== SH3PXD2B SH3 and PX domain-containing protein 2B, Homo sapiens (entries 1 to 202 of 608) ==

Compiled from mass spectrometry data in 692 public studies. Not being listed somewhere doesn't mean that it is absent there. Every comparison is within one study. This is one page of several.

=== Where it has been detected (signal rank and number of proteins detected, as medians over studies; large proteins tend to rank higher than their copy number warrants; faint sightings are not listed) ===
SK-MEL-239 cells  #200 of 4700 (1 study)
iPSC-derived astrocytes (Homo sapiens with JC polyomavirus)  #480 of 7600 (1 study)
embryoid bodies  #500 of 7200 (1 study)
iPSC-derived neuronal cells  #580 of 7600 (1 study)
bone marrow mesenchymal progenitor cells  #400 of 3500 (1 study)
outer annulus fibrosus  #270 of 1500 (1 study)
SK-MEL-2 cells  #580 of 6600 (1 study)
GSC456 glioblastoma stem cells  #640 of 7000 (1 study)
stem cell-derived cerebral organoids  #610 of 5600 (1 study)
A-498 cells  #730 of 7400 (1 study)
pleura  #640 of 5500 (1 study)
pericytes (Homo sapiens with Severe acute respiratory syndrome coronavirus 2)  #710 of 6500 (1 study)
tumor  #700 of 6200 (1 study)
pericytes  #710 of 6500 (1 study)
osteoblasts  #770 of 7100 (1 study)
neural stem cells  #840 of 8400 (2 studies, 620 to 1100)
adipose-derived stem cells  #510 of 3100 (1 study)
HFFF-TERT fibroblasts (Homo sapiens with human cytomegalovirus)  #730 of 5800 (1 study)
MEL202 R625G-DEG cells  #860 of 7900 (1 study)
pericytes (Homo sapiens with Human immunodeficiency virus 1 with Severe acute respiratory syndrome coronavirus 2)  #790 of 6500 (1 study)
CHP-212 cells  #450 of 1900 (1 study)
MRC-5 cells  #810 of 5900 (1 study)
osteosarcoma cells  #900 of 7100 (1 study)
fibroblasts (Homo sapiens with Murine respirovirus)  #930 of 7300 (1 study)
mesenchymal stem cells  #900 of 6900 (2 studies, 700 to 1100)
MRC-5 cells (Homo sapiens with Simian adenovirus Y25 with Severe acute respiratory syndrome coronavirus 2)  #840 of 5900 (1 study)
lung endothelial cells  #1000 of 8500 (1 study)
ovarian clear cell carcinoma cells  #880 of 6100 (1 study)
SK-N-SH cells (Homo sapiens with Severe acute respiratory syndrome coronavirus 2)  #820 of 4600 (1 study)
cortical organoids  #840 of 4900 (3 studies, 620 to 1600)
urothelial cells  #1100 of 7500 (1 study)
urothelial cells (Homo sapiens with BK polyomavirus)  #1100 of 7500 (1 study)
lentoid bodies  #1200 of 8700 (1 study)
BT-549 cells  #960 of 5900 (4 studies, 580 to 2300)
kidney endothelial cells  #1200 of 8500 (1 study)
brain endothelial cells  #1200 of 8500 (1 study)
fibroblasts (Homo sapiens with human cytomegalovirus)  #1000 of 6600 (1 study)
glioblastoma cells  #1100 of 6800 (4 studies, 890 to 2700)
dermal microvascular endothelial cells  #1100 of 6700 (2 studies, 600 to 1600)
HFFF-TERT fibroblasts (Homo sapiens with Human betaherpesvirus 5)  #1100 of 7000 (2 studies, 780 to 1500)
A549 cells (Homo sapiens with Simian adenovirus Y25 with Severe acute respiratory syndrome coronavirus 2)  #1100 of 6400 (1 study)
low-grade serous ovarian carcinoma cell lines  #1000 of 5500 (1 study)
pancreatic tumor  #1200 of 8200 (2 studies, 1200 to 1300)
SaOS-2 cells  #1000 of 5400 (2 studies, 810 to 1200)
nasal mucosa  #870 of 4000 (1 study)
iPSC-derived neural cells  #1300 of 8300 (1 study)
cardiac endothelial cells  #1300 of 8400 (1 study)
HFFF2 cells  #1200 of 6700 (1 study)
neural progenitor cells  #1100 of 5700 (5 studies, 820 to 2100)
liver endothelial cells  #1400 of 8400 (1 study)
mesangial cells  #1300 of 6800 (1 study)
KCNR cells  #1400 of 8700 (1 study)
soleus muscle  #1200 of 5800 (1 study)
intrahepatic cholangiocarcinoma cell lines  #800 of 2700 (1 study)
pluripotent stem cell-derived neurons  #990 of 4100 (1 study)
TIG-3 cells  #1300 of 6700 (1 study)
blood outgrowth endothelial cells  #1500 of 8300 (1 study)
bronchial epithelial cells (Homo sapiens with Severe acute respiratory syndrome-related coronavirus)  #1200 of 5400 (1 study)
LNCaP AI cells  #1400 of 6700 (1 study)
1321N1 cells  #1700 of 11000 (1 study)
HFFF2 cells (Homo sapiens with Human betaherpesvirus 5)  #1400 of 6800 (1 study)
midbrain organoids  #1100 of 4400 (2 studies, 480 to 1700)
blastocyst  #1300 of 5800 (1 study)
Mast97 cells  #1600 of 8700 (1 study)
bone marrow mesenchymal stem cells  #1300 of 5500 (2 studies, 720 to 1800)
gingival fibroblasts (Homo sapiens with Human alphaherpesvirus 1)  #1200 of 5200 (1 study)
testis  #1300 of 5700 (1 study)
induced neurons  #1300 of 5900 (5 studies, 500 to 1700)
bronchial epithelial cells (Homo sapiens with Severe acute respiratory syndrome coronavirus 2)  #1300 of 5400 (1 study)
cerebral organoids  #1400 of 6500 (6 studies, 1000 to 3000)
iPSC-derived cortical neurons  #1300 of 5500 (2 studies, 950 to 1600)
hepatic stellate cells  #1400 of 6400 (1 study)
SCC13 cells  #1200 of 4400 (1 study)
placenta barrier model  #1500 of 7000 (1 study)
trophoblast stem cells  #1300 of 5200 (2 studies, 1200 to 1400)
renal proximal tubular epithelial cells  #1500 of 7500 (1 study)
anterior lens capsule  #1300 of 5500 (1 study)
SH-SY5Y cells  #1500 of 7500 (13 studies, middle half 1200 to 1800)
breast tumor  #1200 of 4900 (3 studies, 670 to 1200)
iPSC-derived midbrain progenitor cells  #1500 of 6700 (1 study)
SGBS preadipocytes  #910 of 2600 (1 study)
RCC4 cells  #1400 of 6300 (1 study)
hippocampus  #1300 of 5300 (1 study)
synovial fibroblasts  #1400 of 6000 (1 study)
ReN-derived astrocytes  #870 of 2300 (1 study)
luminal progenitor cells  #1400 of 5800 (1 study)
glioblastoma tumor  #1000 of 3100 (1 study)
MDA-MB-468 cells  #1400 of 5600 (5 studies, 840 to 2400)
embryonic stem cells  #1600 of 7200 (5 studies, 690 to 2400)
lung microvascular endothelial cells  #1300 of 4600 (1 study)
bronchial epithelial cells  #1400 of 5500 (1 study)
choroid plexus organoids  #1500 of 6300 (1 study)
renal proximal tubular epithelial cells (Homo sapiens with BK polyomavirus)  #1700 of 7500 (1 study)
induced pluripotent stem cells  #1700 of 7300 (17 studies, middle half 1400 to 1800)
A549-hACE2 cells (Homo sapiens with Severe acute respiratory syndrome coronavirus 2)  #1600 of 6700 (1 study)
UPMD2 cells  #1100 of 3200 (1 study)
DKFZ-BT66 cells  #1500 of 5700 (1 study)
A549 cells (Homo sapiens with Severe acute respiratory syndrome coronavirus 2)  #1500 of 6000 (2 studies, 810 to 2200)
MO3.13 cells  #960 of 2400 (2 studies, 860 to 1100)
UPMM2 cells  #1100 of 3000 (1 study)
iPSC-derived dopaminergic neurons  #1800 of 8800 (1 study)
HFFF-TERT fibroblasts  #1600 of 6900 (2 studies, 740 to 2500)
giant cell tumor of bone cells  #1700 of 7000 (1 study)
lung tumor  #1600 of 6600 (3 studies, 1200 to 2300)
meibomian gland carcinoma cells  #1200 of 3800 (1 study)
hESC-derived organoids  #1700 of 7200 (1 study)
A549-hACE2 cells  #1600 of 6700 (1 study)
organotypic epidermis  #1600 of 6700 (1 study)
astrocytes  #1400 of 4800 (2 studies, 840 to 2000)
HFFF-TERT fibroblasts (Homo sapiens with Vaccinia virus)  #1700 of 6900 (2 studies, 720 to 2600)
oral squamous cell carcinoma  #1400 of 4600 (1 study)
WM239A cells  #1700 of 7200 (1 study)
valve interstitial cells  #1800 of 7600 (1 study)
T24 cells  #1800 of 7700 (2 studies, 620 to 3000)
aortic endothelial cells  #1600 of 6100 (2 studies, 1300 to 2000)
SUM159PT cells  #1600 of 5600 (5 studies, 800 to 2900)
endothelial colony forming cells  #1900 of 8300 (1 study)
astrocytes (Homo sapiens with Severe acute respiratory syndrome coronavirus 2)  #1600 of 5600 (1 study)
iPSC-derived astrocytes  #1800 of 6800 (4 studies, 1200 to 2400)
CA1 region of hippocampus  #1600 of 5300 (1 study)
KM12L4a cells  #1600 of 5600 (1 study)
cancer-associated fibroblasts  #1800 of 6700 (2 studies, 1600 to 1900)
coronary artery endothelial cells  #1500 of 4800 (2 studies, 1300 to 1800)
aortic smooth muscle cells  #1600 of 5300 (1 study)
LGG275 astrocytoma cells  #1600 of 5300 (1 study)
brown adipocytes  #1200 of 3100 (1 study)
synovial membrane  #1800 of 7000 (1 study)
entorhinal cortex  #1500 of 4800 (1 study)
iPSC-derived neurons  #1800 of 6800 (6 studies, 1000 to 2200)
kidney tubular epithelial cells  #2100 of 9200 (1 study)
brain microvascular endothelial cells  #1600 of 4900 (5 studies, 1200 to 2000)
U2OS cells  #1800 of 6700 (12 studies, middle half 1600 to 3000)
differentiated neural progenitor cells  #1700 of 5900 (1 study)
iPSC-derived myoblasts  #1700 of 5700 (1 study)
differentiated neurons  #1300 of 3200 (1 study)
patient-derived glioblastoma cells  #1500 of 4100 (1 study)
HAP1 cells  #1900 of 7100 (10 studies, middle half 1500 to 2400)
metastatic tumor  #1000 of 2100 (1 study)
skin fibroblasts  #1500 of 4100 (9 studies, middle half 930 to 1900)
MNT-1 cells  #1700 of 5800 (2 studies, 160 to 3300)
BT-20 cells  #2100 of 8100 (1 study)
telencephalic organoids  #1800 of 5900 (1 study)
H9 embryonic stem cells  #1600 of 4600 (1 study)
U251 cells  #1700 of 5400 (3 studies, 740 to 2200)
DAOY cells  #1800 of 5900 (2 studies)
iPSC-derived cardiomyocyte differentiation culture  #1500 of 4400 (1 study)
myospheres  #1200 of 2500 (1 study)
microglia  #2000 of 7200 (1 study)
dermal fibroblasts  #1800 of 5700 (8 studies, middle half 1500 to 2100)
fibroblastic foci  #1100 of 2000 (2 studies, 840 to 1300)
DKFZ-BT40 cells  #1800 of 5600 (1 study)
white matter  #2000 of 6900 (1 study)
UM-UC-3 cells  #1500 of 4100 (2 studies, 1200 to 1800)
ovarian tumor  #2000 of 7300 (3 studies, 1600 to 2800)
SU-DIPGXIII cells  #1200 of 2600 (1 study)
umbilical vein endothelial cells  #1800 of 5600 (4 studies, 1300 to 2400)
MAST109 cells  #2300 of 8700 (1 study)
neuroblastoma cells  #1300 of 2700 (2 studies, 1000 to 1500)
pancreatic duct-like organoids  #1700 of 5200 (2 studies, 1400 to 2000)
MelJuSo cells  #2000 of 6700 (1 study)
glioma stem cells  #2000 of 7000 (3 studies, 1200 to 2500)
HLE-B3 cells  #1700 of 4600 (1 study)
U-87 MG cells  #1800 of 5200 (4 studies, 650 to 3600)
astrocytes (Homo sapiens with Human immunodeficiency virus 1 with Severe acute respiratory syndrome coronavirus 2)  #1800 of 5600 (1 study)
Panc-1 cells  #2000 of 6600 (5 studies, 1100 to 3500)
PSN1 cells  #2300 of 8900 (1 study)
THP-1 macrophages (Homo sapiens with Vaccinia virus)  #2100 of 7200 (1 study)
A549 cells  #2000 of 6700 (22 studies, middle half 1800 to 2700)
dermal lymphatic endothelial cells  #1700 of 4600 (1 study)
BT40 cells  #1700 of 4600 (1 study)
iPSC-derived microglia  #2000 of 6500 (3 studies, 1300 to 3000)
HUVEC  #2000 of 6500 (5 studies, 1200 to 2400)
HEL cells  #1900 of 5500 (1 study)
cancer cell lines  #2100 of 6900 (2 studies, 1400 to 2900)
retinal pigment epithelium  #2100 of 7100 (1 study)
pancreatic neuroendocrine neoplasm  #2100 of 7000 (1 study)
Hs 578T cells  #1900 of 5600 (2 studies, 1800 to 2000)
LS1034 cells  #2300 of 7900 (1 study)
bone marrow mesenchymal stromal cells  #1800 of 4800 (2 studies, 1200 to 2400)
brainstem organoids  #1400 of 3000 (1 study)
fibroblasts  #2100 of 6800 (5 studies, 740 to 3200)
medulloblastoma tumor  #2300 of 8300 (1 study)
endothelial cells  #1700 of 4300 (1 study)
SK-N-BE(2) cells  #2100 of 6800 (2 studies, 2000 to 2300)
iPSC-derived macrophages  #1900 of 5300 (3 studies, 1600 to 2500)
OVCAR-8 cells  #2100 of 6300 (2 studies, 860 to 3300)
KURAMOCHI cells  #1800 of 5100 (1 study)
brain organoids (Homo sapiens with Oropouche virus)  #1900 of 5200 (1 study)
KG-1 cells  #2000 of 6000 (1 study)
MCF10A cells  #2000 of 5600 (9 studies, middle half 1300 to 2000)
EA.hy926 cells  #2300 of 7900 (2 studies, 2200 to 2400)
1BR3-hTERT cells  #2200 of 7400 (1 study)
BeWo b30 cells  #1700 of 4000 (1 study)
skin  #1800 of 4700 (5 studies, 1200 to 2300)
dental pulp stem cells  #1800 of 4400 (1 study)
neuroepithelial stem cells  #1500 of 3200 (1 study)
NB1 cells  #2400 of 8300 (2 studies, 1900 to 3000)
limbal epithelial stem cells  #1700 of 4100 (1 study)
ventricular zone  #1400 of 2600 (1 study)
fibroblasts (Homo sapiens with Human betaherpesvirus 5)  #2200 of 6900 (1 study)
LX-2 cells  #2300 of 7300 (2 studies, 2200 to 2400)
nasal epithelium ALI culture (Homo sapiens with Severe acute respiratory syndrome coronavirus 2)  #1800 of 4300 (1 study)